Cavia porcellus PSMA5, Proteasome subunit alpha type [H0VP94]

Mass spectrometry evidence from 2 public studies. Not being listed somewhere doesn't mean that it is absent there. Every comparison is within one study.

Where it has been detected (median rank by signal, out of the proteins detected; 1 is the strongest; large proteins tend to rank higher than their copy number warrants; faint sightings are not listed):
* retina: #730 of 6600 (1 study)
* choroid: #850 of 6700 (1 study)
* sclera: #990 of 6100 (1 study)
* cochlea: #590 of 1300 (1 study)